**THOC2 THO complex subunit 2, Gallus gallus [A0A1D5PRL3]**

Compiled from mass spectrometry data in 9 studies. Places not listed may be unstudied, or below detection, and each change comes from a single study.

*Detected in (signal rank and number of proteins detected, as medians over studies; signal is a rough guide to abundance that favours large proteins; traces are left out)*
bursa of Fabricius (Gallus gallus with Reticuloendotheliosis virus): rank 580 of 5600 (1 study)
DT40 cells: rank 720 of 5100 (2 studies, 490 to 950)
chondrogenic micromass culture: rank 990 of 5900 (1 study)
midbrain: rank 2200 of 5800 (1 study)
brain: rank 2500 of 6300 (1 study)
liver: rank 2500 of 5300 (1 study)

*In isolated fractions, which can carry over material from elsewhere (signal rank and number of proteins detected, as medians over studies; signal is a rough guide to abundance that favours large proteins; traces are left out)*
DT40 cells, chromatin: rank 750 of 4200 (1 study)

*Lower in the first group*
day 15 vs day 1 of chondrogenic culture [chondrogenic micromass cultures from chicken embryonic limb bud chondroprogenitor cells]: 1.8-fold (n=3)

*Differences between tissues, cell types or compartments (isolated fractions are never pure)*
migrasomes (collagen) vs cell body [Gallus gallus embryo cells]: 2.1-fold lower (n=3)
migrasomes (trypsin) vs cell body [Gallus gallus embryo cells]: 2-fold lower (n=2)

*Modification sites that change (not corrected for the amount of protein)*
S1417 phosphorylation (A0A3S5ZP33): 4 h incubation at 37.8 °C vs diapause [chicken embryos (blastoderm)]: 1.4-fold higher (n=3)